Inha, Inhibin alpha chain in Mus musculus

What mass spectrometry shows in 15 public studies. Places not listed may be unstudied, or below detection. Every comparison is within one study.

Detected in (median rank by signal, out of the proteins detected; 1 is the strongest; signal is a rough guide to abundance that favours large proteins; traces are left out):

granulosa cells	no. 400 of 3200 (1 study)
ovary	no. 840 of 6900 (2 studies, 290 to 1400)
testis	no. 1900 of 7200 (5 studies, 1400 to 3200)
oocytes	no. 1800 of 2900 (2 studies, 1100 to 2400)
MII oocytes	no. 2900 of 5200 (2 studies, 2700 to 3100)
round spermatids	no. 3400 of 5200 (1 study)

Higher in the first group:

testis of 11-month-old male mice | human aromatase overexpression (AROM+) vs wild type | 3.2× (n=3)
testes of adult mice | Mov10l1 conditional knockout vs littermate control | 2.5× (n=5)